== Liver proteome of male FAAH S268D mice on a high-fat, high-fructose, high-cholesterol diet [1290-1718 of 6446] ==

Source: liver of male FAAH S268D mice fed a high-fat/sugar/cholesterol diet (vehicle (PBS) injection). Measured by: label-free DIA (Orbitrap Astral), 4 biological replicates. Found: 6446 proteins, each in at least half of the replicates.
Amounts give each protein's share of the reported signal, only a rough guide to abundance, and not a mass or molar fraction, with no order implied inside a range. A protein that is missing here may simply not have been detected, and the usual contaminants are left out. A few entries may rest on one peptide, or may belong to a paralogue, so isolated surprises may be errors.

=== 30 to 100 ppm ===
Acetoacetyl-CoA synthetase (Aacs); Alanyl-tRNA editing protein Aarsd1 (Aarsd1); ATP-binding cassette sub-family C member 2 (Abcc2); Broad substrate specificity ATP-binding cassette transporter ABCG2 (Abcg2); sn-1-specific diacylglycerol lipase ABHD11 (Abhd11); Acetyl-CoA carboxylase 1 (Acaca); Acyl-CoA dehydrogenase family member 10 (Acad10); Acyl-Coenzyme A dehydrogenase family, member 12 (Acad12); Acyl-coenzyme A amino acid N-acyltransferase 2 (Acnat2); Malonate--CoA ligase ACSF3, mitochondrial (Acsf3); Acetyl-coenzyme A synthetase, cytoplasmic (Acss2); Double-stranded RNA-specific adenosine deaminase (Adar); All-trans-retinol dehydrogenase [NAD(+)] ADH4 (Adh4); Proteasomal ubiquitin receptor ADRM1 (Adrm1); Kynurenine formamidase (Afmid); 1-acyl-sn-glycerol-3-phosphate acyltransferase beta (Agpat2); Aminoacyl tRNA synthase complex-interacting multifunctional protein 1 (Aimp1); Aminoacyl tRNA synthase complex-interacting multifunctional protein 2 (Aimp2); Aldo-keto reductase family 1 member B1 (Akr1b1); CD166 antigen (Alcam); Protein AMBP (Ambp).
Annexin A11 (Anxa11); Aldehyde oxidase 1 (Aox1); AP-1 complex subunit mu-1 (Ap1m1); AP-2 complex subunit sigma (Ap2s1); DNA repair nuclease/redox regulator APEX1 (Apex1); Apoptosis inhibitor 5 (Api5); Adipocyte plasma membrane-associated protein (Apmap); Aquaporin-9 (Aqp9); ADP-ribosylation factor 6 (Arf6); ADP-ribosylation factor GTPase-activating protein 2 (Arfgap2); ADP-ribosylation factor-like protein 6-interacting protein 1 (Arl6ip1); Actin-related protein 2/3 complex subunit 1A (Arpc1a); Actin-related protein 2/3 complex subunit 5-like protein (Arpc5l); Arylsulfatase B (Arsb); Arsenite methyltransferase (As3mt); Aspartyl/asparaginyl beta-hydroxylase (Asph); Outer mitochondrial transmembrane helix translocase (Atad1); Ubiquitin-like-conjugating enzyme ATG3 (Atg3); Atlastin-2 (Atl2); Atlastin-3 (Atl3); V-type proton ATPase subunit G 1 (Atp6v1g1).
Zinc-alpha-2-glycoprotein (Azgp1); BAG family molecular chaperone regulator 3 (Bag3); Bcl-2-like protein 13 (Bcl2l13); Biglycan (Bgn); Bisphosphoglycerate mutase (Bpgm); Transcription factor BTF3 (Btf3); Complement C4-B (C4b); Carbonic anhydrase 14 (Ca14); Calpain-2 catalytic subunit (Capn2); F-actin-capping protein subunit alpha-2 (Capza2); Cysteine--tRNA ligase, cytoplasmic (Cars1); Chromobox protein homolog 3 (Cbx3); PAT complex subunit CCDC47 (Ccdc47); Platelet glycoprotein 4 (Cd36); Hsp90 co-chaperone Cdc37 (Cdc37); Cadherin-2 (Cdh2); Cell adhesion molecule CEACAM1 (Ceacam1); Complement factor H (Cfh); Cingulin (Cgn); Cytosolic iron-sulfur assembly component 3 (Ciao3); Creatine kinase U-type, mitochondrial (Ckmt1).
C-type lectin domain family 4 member F (Clec4f); Chloride intracellular channel protein 1 (Clic1); Clathrin interactor 1 (Clint1); CAP-Gly domain-containing linker protein 1 (Clip1); Clusterin (Clu); Cytidine monophosphate-N-acetylneuraminic acid hydroxylase (Cmah); N-acylneuraminate cytidylyltransferase (Cmas); CCHC-type zinc finger nucleic acid binding protein (Cnbp); Calponin-3 (Cnn3); Protein canopy homolog 3 (Cnpy3); Cytochrome c oxidase assembly factor 3 homolog, mitochondrial (Coa3); Cytochrome c oxidase assembly factor 6 homolog (Coa6); Cytochrome c oxidase assembly factor 7 (Coa7); Collagen alpha-1(I) chain (Col1a1); Collagen alpha-2(IV) chain (Col4a2); Collagen alpha-2(VI) chain (Col6a2); COMM domain-containing protein 4 (Commd4); Coatomer subunit epsilon (Cope); COP9 signalosome complex subunit 3 (Cops3); COP9 signalosome complex subunit 4 (Cops4); NADPH-dependent 3-demethoxyubiquinone 3-hydroxylase, mitochondrial (Coq7).
Ceruloplasmin (Cp); Copine-3 (Cpne3); Carboxypeptidase Q (Cpq); Protein CREG1 (Creg1); Protein disulfide isomerase Creld2 (Creld2); Quinone oxidoreductase-like protein 2 (Cryzl2); Cold shock domain-containing protein E1 (Csde1); Exportin-2 (Cse1l); Catenin beta-1 (Ctnnb1); Lysosomal protective protein (Ctsa); Cathepsin F (Ctsf); Cytochrome P450, family 2, subfamily c, polypeptide 67 (Cyp2c67); Cytochrome P450 2J5 (Cyp2j5); CXXC motif containing zinc binding protein (Czib); DAZ-associated protein 1 (Dazap1); Drebrin-like protein (Dbnl); Dephospho-CoA kinase domain-containing protein (Dcakd); Dynactin subunit 2 (Dctn2); DDRGK domain-containing protein 1 (Ddrgk1); ATP-dependent RNA helicase DDX39A (Ddx39a); Spliceosome RNA helicase Ddx39b (Ddx39b).
Probable ATP-dependent RNA helicase DDX56 (Ddx56); Density-regulated protein (Denr); Dehydrogenase/reductase SDR family member 11 (Dhrs11); Dehydrogenase/reductase SDR family member 7 (Dhrs7); Disks large homolog 1 (Dlg1); Distal membrane-arm assembly complex protein 1 (Dmac1); DnaJ homolog subfamily A member 3, mitochondrial (Dnaja3); DnaJ homolog subfamily C member 11 (Dnajc11); Dynamin-2 (Dnm2); Dipeptidyl peptidase 2 (Dpp7); Dual specificity protein phosphatase 3 (Dusp3); Dynein light chain 1, cytoplasmic (Dynll1); Dynein light chain roadblock-type 1 (Dynlrb1); Ethylmalonyl-CoA decarboxylase (Echdc1); Endothelial differentiation-related factor 1 (Edf1); EF-hand domain-containing protein D2 (Efhd2); Eukaryotic translation initiation factor 1 (Eif1); Eukaryotic translation initiation factor 2 subunit 3, X-linked (Eif2s3x); Eukaryotic translation initiation factor 3 subunit B (Eif3b); Eukaryotic translation initiation factor 3 subunit D (Eif3d); Eukaryotic translation initiation factor 3 subunit E (Eif3e).
Eukaryotic translation initiation factor 3 subunit H (Eif3h); Eukaryotic translation initiation factor 3 subunit K (Eif3k); Eukaryotic translation initiation factor 5B (Eif5b); Endoplasmic reticulum membrane protein complex subunit 7 (Emc7); ER membrane protein complex subunit 8 (Emc8); Glutamyl aminopeptidase (Enpep); Protein 4.1 (Epb41); Epiplakin (Eppk1); Epidermal growth factor receptor kinase substrate 8-like protein 2 (Eps8l2); Ethanolamine kinase 2 (Etnk2); RNA-binding protein EWS (Ewsr1); Fatty acid-binding protein, adipocyte (Fabp4); FAS-associated factor 2 (Faf2); Oxaloacetate tautomerase Fahd2a, mitochondrial (Fahd2a); Constitutive coactivator of PPAR-gamma-like protein 1 (FAM120A); Fermitin family homolog 2 (Fermt2); Mitochondrial fission 1 protein (Fis1); Peptidyl-prolyl cis-trans isomerase FKBP8 (Fkbp8); FAD synthase (Flad1); Ras GTPase-activating protein-binding protein 2 (G3bp2); Gamma-aminobutyric acid receptor-associated protein (Gabarap).
Galactose-1-phosphate uridylyltransferase (Galt); Trifunctional purine biosynthetic protein adenosine-3 (Gart); Transcriptional repressor p66 alpha (Gatad2a); GTP cyclohydrolase 1 feedback regulatory protein (Gchfr); ATPase GET3 (Get3); FAD-linked sulfhydryl oxidase ALR (Gfer); Elongation factor G, mitochondrial (Gfm1); GDP-L-fucose synthase (Gfus); Gamma-glutamylaminecyclotransferase (Ggact); GTPase IMAP family member 4 (Gimap4); Ganglioside GM2 activator (Gm2a); Glia maturation factor beta (Gmfb); Mannose-1-phosphate guanylyltransferase catalytic subunit beta (Gmppb); GMP synthase [glutamine-hydrolyzing] (Gmps); Guanine nucleotide-binding protein G(I)/G(S)/G(O) subunit gamma-12 (Gng12); Glucosamine 6-phosphate N-acetyltransferase (Gnpnat1); Growth factor receptor-bound protein 2 (Grb2); Gasdermin-D (Gsdmd); Gelsolin (Gsn); Glutathione S-transferase Mu 6 (Gstm6); Glutathione S-transferase Mu 7 (Gstm7).
Beta-glucuronidase (Gusb); H-2 class I histocompatibility antigen, Q10 alpha chain (H2-Q10); Histocompatibility 2, Q region locus 4 (H2-Q4); Haloacid dehalogenase-like hydrolase domain-containing protein 3 (Hdhd3); HIG1 domain family member 1A, mitochondrial (Higd1a); Porphobilinogen deaminase (Hmbs); Heterogeneous nuclear ribonucleoprotein A1 (Hnrnpa1); Heterogeneous nuclear ribonucleoprotein H2 (Hnrnph2); Heterogeneous nuclear ribonucleoprotein U-like protein 2 (Hnrnpul2); 15-hydroxyprostaglandin dehydrogenase [NAD(+)] (Hpgd); 17-beta-hydroxysteroid dehydrogenase type 6 (Hsd17b6); 3 beta-hydroxysteroid dehydrogenase type 7 (Hsd3b7); Heat shock protein beta-8 (Hspb8); Basement membrane-specific heparan sulfate proteoglycan core protein (Hspg2); Heat shock protein 105 kDa (Hsph1); Isoleucine--tRNA ligase, cytoplasmic (Iars1); Isocitrate dehydrogenase [NAD] subunit gamma 1, mitochondrial (Idh3g); Interferon-induced 35 kDa protein homolog (Ifi35); Interferon-induced transmembrane protein 3 (Ifitm3); Insulin-like growth factor-binding protein 2 (Igfbp2); Immunoglobulin heavy constant gamma 2C (Ighg2c).
Inosine-5'-monophosphate dehydrogenase 2 (Impdh2); Immunity-related GTPase family M protein 1 (Irgm1); Iron-sulfur cluster assembly enzyme ISCU (Iscu); Ubiquitin-like protein ISG15 (Isg15); IST1 homolog (Ist1); Integrin beta-1 (Itgb1); Inter alpha-trypsin inhibitor, heavy chain 4 (Itih4); Inosine triphosphate pyrophosphatase (Itpa); Iodotyrosine deiodinase 1 (Iyd); KH domain-containing, RNA-binding, signal transduction-associated protein 1 (Khdrbs1); Kinesin family member 13B (Kif13b); Kinesin-1 heavy chain (Kif5b); Importin subunit alpha-4 (Kpna3); Leucine--tRNA ligase, cytoplasmic (Lars1); LIM domain and actin-binding protein 1 (Lima1); Protein lin-7 homolog A (Lin7a); Lon protease homolog 2, peroxisomal (Lonp2); Alpha-2-macroglobulin receptor-associated protein (Lrpap1); Leucine-rich repeat-containing protein 40 (Lrrc40); Leucine-rich repeat-containing protein 47 (Lrrc47); Acyl-protein thioesterase 2 (Lypla2).
Cation-dependent mannose-6-phosphate receptor (M6pr); Dolichyl-diphosphooligosaccharide--protein glycosyltransferase subunit MAGT1 (Magt1); Mannosyl-oligosaccharide 1,2-alpha-mannosidase IA (Man1a1); Alpha-mannosidase 2 (Man2a1); Microtubule-associated protein 4 (Map4); Mitogen-activated protein kinase 1 (Mapk1); Microtubule-associated protein RP/EB family member 1 (Mapre1); Methionine--tRNA ligase, cytoplasmic (Mars1); Methionine adenosyltransferase 2 subunit beta (Mat2b); Matrin-3 (Matr3); Mannose-binding protein A (Mbl1); Mannose-binding protein C (Mbl2); Protein MEMO1 (Memo1); Methionine aminopeptidase 2 (Metap2); Monoglyceride lipase (Mgll); Melanoma inhibitory activity protein 2 (Mia2); Transport and Golgi organization protein 1 homolog (Mia3); Ubiquitin carboxyl-terminal hydrolase MINDY-1 (Mindy1); Molybdenum cofactor biosynthesis protein 1 (Mocs1); Adenylyltransferase and sulfurtransferase MOCS3 (Mocs3); Putative helicase MOV-10 (Mov10).
Macrophage mannose receptor 1 (Mrc1); Methylthioribose-1-phosphate isomerase (Mri1); Large ribosomal subunit protein uL11m (Mrpl11); Small ribosomal subunit protein mS23 (Mrps23); Methionine-R-sulfoxide reductase B1 (Msrb1); NADH-ubiquinone oxidoreductase chain 3 (mt-Nd3); S-methyl-5'-thioadenosine phosphorylase (Mtap); Microtubule cross-linking factor 2 (Mtcl2); Cytochrome c oxidase subunit 1 (Mtco1); c-Myc-binding protein (Mycbp); Myeloid-derived growth factor (Mydgf); MYG1 exonuclease (Myg1); Myosin light chain kinase, smooth muscle (Mylk); Unconventional myosin-Ib (Myo1b); Alpha-N-acetylgalactosaminidase (Naga); Alpha-N-acetylglucosaminidase (Naglu); Alpha-soluble NSF attachment protein (Napa); Napsin-A (Napsa); Arylamine N-acetyltransferase 2 (Nat2); BOS complex subunit NCLN (Ncln); NADH dehydrogenase [ubiquinone] 1 alpha subcomplex subunit 3 (Ndufa3).
NADH dehydrogenase [ubiquinone] 1 alpha subcomplex assembly factor 2 (Ndufaf2); NADH dehydrogenase [ubiquinone] 1 beta subcomplex subunit 6 (Ndufb6); NADH dehydrogenase [ubiquinone] iron-sulfur protein 8, mitochondrial (Ndufs8); Adaptin ear-binding coat-associated protein 1 (Necap1); Nuclear factor 1 A-type (Nfia); Cysteine desulfurase (Nfs1); NFU1 iron-sulfur cluster scaffold homolog, mitochondrial (Nfu1); Protein NipSnap homolog 3B (Nipsnap3b); Nucleolar protein 56 (Nop56); Probable aminopeptidase NPEPL1 (Npepl1); Nuclear protein localization protein 4 homolog (Nploc4); GTPase NRas (Nras); Nardilysin (Nrdc); 5'(3')-deoxyribonucleotidase, cytosolic type (Nt5c); Nuclear ubiquitous casein and cyclin-dependent kinase substrate 1 (Nucks1); OCIA domain-containing protein 2 (Ociad2); Opioid growth factor receptor (Ogfr); Osteoclast-stimulating factor 1 (Ostf1); Ubiquitin thioesterase OTUB1 (Otub1); Protein kinase C and casein kinase substrate in neurons protein 2 (Pacsin2); Partner and localizer of BRCA2 (Palb2).
Protein PALS2 (Pals2); Mitochondrial import inner membrane translocase subunit TIM16 (Pam16); Protocadherin 1 (Pcdh1); PEST proteolytic signal-containing nuclear protein (Pcnp); Prenylcysteine oxidase 1 (Pcyox1); Choline-phosphate cytidylyltransferase A (Pcyt1a); Programmed cell death protein 5 (Pdcd5); Programmed cell death protein 6 (Pdcd6); Pyruvate dehydrogenase protein X component, mitochondrial (Pdhx); PDZ and LIM domain protein 1 (Pdlim1); PDZ and LIM domain protein 5 (Pdlim5); Pyridoxal-dependent decarboxylase domain-containing protein 1 (Pdxdc1); Peflin (Pef1); Xaa-Pro dipeptidase (Pepd); Peroxisomal membrane protein PEX14 (Pex14); Peroxisomal biogenesis factor 19 (Pex19); Protein-glucosylgalactosylhydroxylysine glucosidase (Pgghg); Phosphoacetylglucosamine mutase (Pgm3); Phytanoyl-CoA dioxygenase domain-containing protein 1 (Phyhd1); Phosphatidylinositol 3-kinase regulatory subunit alpha (Pik3r1); Phosphatidylinositol transfer protein beta isoform (Pitpnb).
1-phosphatidylinositol 4,5-bisphosphate phosphodiesterase eta-1 (Plch1); Mitochondrial-processing peptidase subunit alpha (Pmpca); Polymerase delta-interacting protein 3 (Poldip3); Serum paraoxonase/lactonase 3 (Pon3); Peptidyl-prolyl cis-trans isomerase F, mitochondrial (Ppif); Protein phosphatase 1A (Ppm1a); Protein phosphatase 1B (Ppm1b); Serine/threonine-protein phosphatase PP1-alpha catalytic subunit (Ppp1ca); Protein phosphatase 1 regulatory subunit 7 (Ppp1r7); Prospero homeobox protein 1 (Prox1); Pre-mRNA-processing factor 19 (Prpf19); Peroxiredoxin-like 2A (Prxl2a); Proteasome subunit beta type-3 (Psmb3); Proteasome subunit beta type-8 (Psmb8); 26S proteasome non-ATPase regulatory subunit 5 (Psmd5); 26S proteasome non-ATPase regulatory subunit 6 (Psmd6); Polypyrimidine tract-binding protein 2 (Ptbp2); Peroxisomal membrane protein 2 (Pxmp2); Protein C19orf12 homolog (Q8WUR0); Glutamine--tRNA ligase (Qars1); Ras-related protein Rab-5B (Rab5b).
Ras-related protein Rab-8A (Rab8a); Histone-binding protein RBBP4 (Rbbp4); Serine hydrolase RBBP9 (Rbbp9); RNA-binding protein 14 (Rbm14); Retinol-binding protein 4 (Rbp4); Protein RER1 (Rer1); Oligoribonuclease, mitochondrial (Rexo2); Regulator of microtubule dynamics protein 2 (Rmdn2); Ribonuclease H2 subunit A (Rnaseh2a); Aminopeptidase B (Rnpep); Small ribosomal subunit protein eS24 (Rps24); Ras suppressor protein 1 (Rsu1); RuvB-like 1 (Ruvbl1); Phosphatidylinositol-3-phosphatase SAC1 (Sacm1l); Deoxynucleoside triphosphate triphosphohydrolase SAMHD1 (Samhd1); Histone deacetylase complex subunit SAP18 (Sap18); SAP domain-containing ribonucleoprotein (Sarnp); Protein SCO1 homolog, mitochondrial (Sco1); Retinoid-inducible serine carboxypeptidase (Scpep1); Secernin-3 (Scrn3); Stromal cell-derived factor 2-like protein 1 (Sdf2l1).
Succinate dehydrogenase cytochrome b560 subunit, mitochondrial (Sdhc); Protein SEC13 homolog (Sec13); Protein transport protein Sec16A (Sec16a); SEC24 homolog D, COPII coat complex component (Sec24d); Translocation protein SEC62 (Sec62); Selenide, water dikinase 1 (Sephs1); Septin-2 (Septin2); Septin-9 (Septin9); Serpin B6 (Serpinb6); Splicing factor 3B subunit 2 (Sf3b2); Splicing factor 3B subunit 3 (Sf3b3); Sideroflexin-2 (Sfxn2); Sphingosine-1-phosphate lyase 1 (Sgpl1); Small glutamine-rich tetratricopeptide repeat-containing protein alpha (Sgta); Adapter Sh3bgrl (Sh3bgrl); NAD-dependent protein deacylase sirtuin-5, mitochondrial (Sirt5); Mitochondrial coenzyme A transporter SLC25A42 (Slc25a42); Sodium-coupled neutral amino acid transporter 3 (Slc38a3); SRA stem-loop-interacting RNA-binding protein, mitochondrial (Slirp); U1 small nuclear ribonucleoprotein 70 kDa (Snrnp70); U1 small nuclear ribonucleoprotein A (Snrpa).
U2 small nuclear ribonucleoprotein A' (Snrpa1); Small nuclear ribonucleoprotein-associated protein B (Snrpb/Snrpn); Sorting nexin-1 (Snx1); Sorting nexin-5 (Snx5); Sorting nexin-9 (Snx9); Sorbin and SH3 domain-containing protein 1 (Sorbs1); Signal peptidase complex subunit 1 (Spcs1); Signal peptidase complex subunit 3 (Spcs3); Spectrin alpha chain, erythrocytic 1 (Spta1); Spectrin beta chain (Sptbn2); Signal recognition particle subunit SRP54 (Srp54); Signal recognition particle subunit SRP68 (Srp68); Signal recognition particle subunit SRP72 (Srp72); Signal recognition particle receptor subunit alpha (Srpra); Signal recognition particle receptor subunit beta (Srprb); Serrate RNA effector molecule homolog (Srrt); Single-stranded DNA-binding protein, mitochondrial (Ssbp1); Signal transducer and activator of transcription 1 (Stat1); Signal transducer and activator of transcription 3 (Stat3); Serine-threonine kinase receptor-associated protein (Strap); Activated RNA polymerase II transcriptional coactivator p15 (Sub1).
Succinyl-CoA:glutarate CoA-transferase (Sugct); Small ubiquitin-related modifier 3 (Sumo3); Phosphatidate cytidylyltransferase, mitochondrial (Tamm41); Threonine--tRNA ligase 2, cytoplasmic (Tars3); Transcription elongation factor, mitochondrial (Tefm); Thyroid hormone receptor-associated protein 3 (Thrap3); Thyroid hormone-inducible hepatic protein (Thrsp); Mitochondrial import inner membrane translocase subunit Tim10 (Timm10); Mitochondrial import inner membrane translocase subunit Tim17-B (Timm17b); Mitochondrial import inner membrane translocase subunit TIM50 (Timm50); Bax inhibitor 1 (Tmbim6); Calcium load-activated calcium channel (Tmco1); Transmembrane emp24 domain-containing protein 4 (Tmed4); Transmembrane emp24 domain-containing protein 7 (Tmed7); Transmembrane protein 126A (Tmem126a); Transmembrane protein 14C (Tmem14c); Transmembrane protein 214 (Tmem214); Transmembrane protease serine 7 (Tmprss7); Transportin-1 (Tnpo1); Torsin-1A-interacting protein 2 (Tor1aip2); Tumor protein D54 (Tpd52l2).
Transformer-2 protein homolog beta (Tra2b); Transcription intermediary factor 1-beta (Trim28); Tubulin alpha-1C chain (Tuba1c); Twinfilin-1 (Twf1); Tyrosine-protein kinase TXK (Txk); Thioredoxin, mitochondrial (Txn2); Thioredoxin domain-containing protein 12 (Txndc12); Thioredoxin reductase 2, mitochondrial (Txnrd2); Splicing factor U2AF 65 kDa subunit (U2af2); Ubiquitin-conjugating enzyme E2 D3 (Ube2d3); Ubiquilin-1 (Ubqln1); Ubiquitin carboxyl-terminal hydrolase isozyme L3 (Uchl3); Ubiquitin-fold modifier-conjugating enzyme 1 (Ufc1); Ubiquitin recognition factor in ER-associated degradation protein 1 (Ufd1); E3 UFM1-protein ligase 1 (Ufl1); UDP-glucuronosyltransferase (Ugt1a6b); Regulator of nonsense transcripts 1 (Upf1); Uridine phosphorylase 2 (Upp2); Ubiquitin carboxyl-terminal hydrolase 10 (Usp10); Ubiquitin carboxyl-terminal hydrolase 14 (Usp14); Protein VAC14 homolog (Vac14).
Vesicle-associated membrane protein 8 (Vamp8); Vomeronasal type-1 receptor (Vmn1r223); Vacuolar protein sorting-associated protein 29 (Vps29); Vacuolar protein sorting-associated protein 4B (Vps4b); Vitronectin (Vtn); von Willebrand factor A domain-containing protein 5A (Vwa5a); Actin nucleation-promoting factor WASL (Wasl); 14-3-3 protein eta (Ywhah); GATA-type zinc finger protein 1 (Zglp1).